# At4g27270 (Probable NAD(P)H dehydrogenase (quinone) FQR1-like 1), Arabidopsis thaliana

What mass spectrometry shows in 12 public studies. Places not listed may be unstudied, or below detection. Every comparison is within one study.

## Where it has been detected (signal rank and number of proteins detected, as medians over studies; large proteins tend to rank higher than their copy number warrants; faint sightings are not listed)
• seedling (Arabidopsis thaliana with Actinacidiphila cocklensis); no. 750 of 2400 (1 study)
• seedling (Arabidopsis thaliana with Actinacidiphila bryophytorum); no. 790 of 2400 (1 study)
• root; no. 1800 of 4500 (3 studies, 210 to 2900)
• seedling; no. 2600 of 4400 (4 studies, 740 to 4000)
• cell suspension culture; no. 3100 of 4800 (1 study)
• whole plant; no. 5000 of 8500 (2 studies, 4100 to 5900)

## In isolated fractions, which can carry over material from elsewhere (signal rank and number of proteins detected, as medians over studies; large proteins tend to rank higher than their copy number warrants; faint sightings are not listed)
• root, plasma membrane; no. 1300 of 4800 (1 study)

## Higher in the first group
• pNHP1 line vs wild type — leaves of 28-day-old Arabidopsis thaliana plants — 2.2× (n=3)
• pNHP2 line vs wild type — leaves of 28-day-old Arabidopsis thaliana plants — 2.6× (n=3)

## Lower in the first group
• 96 h white light vs 0 h (etiolated) — whole seedlings of Arabidopsis thaliana Col-0 grown 3 days in the dark — 1.5× (n=3)